**ARO8 (Aromatic/aminoadipate aminotransferase 1), Saccharomyces cerevisiae**

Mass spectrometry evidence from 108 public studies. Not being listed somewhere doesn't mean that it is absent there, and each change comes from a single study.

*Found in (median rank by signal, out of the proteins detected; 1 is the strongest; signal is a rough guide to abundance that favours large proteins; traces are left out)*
• cultured cells	no. 200 of 2800 (96 studies, middle half 150 to 310)
• colonies	no. 310 of 2500 (1 study)
• meiotic cells	no. 570 of 2600 (1 study)
• yeast bread (Triticum aestivum with Saccharomyces cerevisiae)	no. 830 of 1400 (1 study)

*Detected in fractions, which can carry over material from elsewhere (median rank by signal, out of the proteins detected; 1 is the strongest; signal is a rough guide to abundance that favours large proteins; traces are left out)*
• cultured cells, soluble fraction	no. 120 of 2200 (4 studies, 79 to 220)
• cultured cells, cytosol	no. 230 of 2600 (1 study)
• cultured cells, monosome fraction F1	no. 190 of 1000 (1 study)
• cultured cells, polysome fraction F2 (disomes)	no. 200 of 920 (1 study)
• cultured cells, polysome fraction F3	no. 200 of 840 (1 study)
• cultured cells, chromatin	no. 460 of 4600 (1 study)
• cultured cells, polysome fraction F4	no. 200 of 810 (1 study)
• cultured cells, insoluble fraction	no. 500 of 3000 (2 studies, 380 to 620)
• cultured cells, ribosomes	no. 480 of 1900 (1 study)
• cultured cells, 24,000 g pellet	no. 710 of 3400 (1 study)
• cultured cells, 12,000 g pellet	no. 750 of 3600 (1 study)
• cultured cells, 3,000 g pellet	no. 820 of 3900 (1 study)
• cultured cells, 1,000 g pellet	no. 860 of 3900 (1 study)
• cultured cells, 6,000 g pellet	no. 940 of 4000 (1 study)
• cultured cells, mitochondria	no. 900 of 3300 (2 studies, 680 to 1100)

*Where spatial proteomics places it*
• cytosol	yeast cells

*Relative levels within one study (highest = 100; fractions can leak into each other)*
• fractions of cultured cells: whole 100, crude membranes 8, ER membranes, Rtn1 immunoisolation 4, carbonate-washed membranes 3
• fractions of cultured cells: 100 kDa filter retentate 100, 50 kDa filter retentate 48, 30 kDa filter retentate 1
• fractions of cultured cells: cytosol 100, 3,000 g pellet 26, 1,000 g pellet 22, 6,000 g pellet 19, down to 78,000 g pellet 5

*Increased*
• Saccharomyces cerevisiae yeast cells in beer fermentation | 24 h vs start of fermentation | 2.4x (n=2)
• soluble fraction of Saccharomyces cerevisiae cultures | 46 °C for 30 min vs 25 °C | 1.6x (n=3)
• Saccharomyces cerevisiae chemostat cultures at dilution rate 0.2 per hour | nitrogen limitation (C/N 30) vs carbon limitation | 2.2x (n=2)
• Saccharomyces cerevisiae chemostat cultures at dilution rate 0.2 per hour | nitrogen limitation (C/N 50) vs carbon limitation | 2.7x (n=2)
• Saccharomyces cerevisiae chemostat cultures at dilution rate 0.2 per hour | nitrogen limitation (C/N 115) vs carbon limitation | 2.4x (n=2)
• Saccharomyces cerevisiae cells | 42 °C for 60 min vs 25 °C, Hsf1-depleted Msn2/4-deleted cells | 1.7x (n=3)
• Saccharomyces cerevisiae cells | 37 °C for 60 min vs 25 °C, Hsf1-depleted Msn2/4-deleted cells | 1.8x (n=3)
• Saccharomyces cerevisiae cells | Hsf1 depletion with Msn2/Msn4 deletion vs wild type, at 37 °C for 60 min | 2.6x (n=3)
• Saccharomyces cerevisiae anchor-away strain cells | 42 °C for 30 min vs 25 °C, Hsf1-depleted Msn2/4-deleted cells | 1.6x (n=3)
• Saccharomyces cerevisiae anchor-away strain cells | Hsf1 depletion with Msn2/Msn4 deletion vs control strain, at 37 °C for 30 min | 1.5x (n=3)
• haploid Saccharomyces cerevisiae cells grown in SCD medium | prior heat shock vs no heat shock, 1 h glucose starvation | 1.9x (n=4)
• haploid Saccharomyces cerevisiae cells grown in SCD medium | prior heat shock vs no heat shock, 20 h glucose starvation | 1.5x (n=4)

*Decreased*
• sucrose gradient fractions of formaldehyde-crosslinked cytoplasmic extracts from Saccharomyces cerevisiae BY4741 cells | 0.45 mM H2O2 (15 min) vs untreated, monosome fraction | 1.7x (n=4)

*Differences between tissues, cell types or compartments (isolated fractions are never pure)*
• high-speed sedimentation fractions of cross-linked lysate of Saccharomyces cerevisiae cells expressing Myc-tagged Tpk3 | pellet vs supernatant fraction, unstressed | 12x lower (n=3)
• Saccharomyces cerevisiae cells expressing Elo3 bait grown in SCD complete medium | Elo3-isolated ER membranes vs whole cell lysate | 5.8x lower (n=3)
• Saccharomyces cerevisiae cells expressing Rtn1 bait grown in SCD complete medium | Rtn1-isolated ER membranes vs whole cell lysate | 7.6x lower (n=3)

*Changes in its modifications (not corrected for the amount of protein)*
• S272 phosphorylation (P53090): Saccharomyces cerevisiae cells grown in SD medium | 8 days of starvation vs exponential growth, both untreated | quantified only in day 8 untreated (n=3)
• S56 phosphorylation (P53090): Saccharomyces cerevisiae wild-type cells grown in synthetic dextrose complete medium | nitrogen starvation vs exponential growth, wild type | 1.6x higher (n=6)